**NDUFS8, NADH:ubiquinone oxidoreductase core subunit S8, Chlorocebus sabaeus**

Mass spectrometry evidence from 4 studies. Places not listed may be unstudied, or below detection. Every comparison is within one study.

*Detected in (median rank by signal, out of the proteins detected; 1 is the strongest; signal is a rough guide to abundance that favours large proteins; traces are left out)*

  COS-7 cells — rank 1400 of 7900 (1 study)
  Vero E6 cells — rank 2000 of 6100 (1 study)
  Vero E6 cells (Chlorocebus sabaeus with Severe acute respiratory syndrome coronavirus 2) — rank 2100 of 4400 (3 studies, 1000 to 2400)